Cyclin dependent kinase 18 (CDK18), Gallus gallus

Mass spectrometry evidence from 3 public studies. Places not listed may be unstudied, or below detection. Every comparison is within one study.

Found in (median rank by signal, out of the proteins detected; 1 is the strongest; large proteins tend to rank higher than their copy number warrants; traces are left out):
liver [#1300 of 5300 (1 study)]
embryonic fibroblasts [#1100 of 2300 (1 study)]
chondrogenic micromass culture [#4100 of 5900 (1 study)]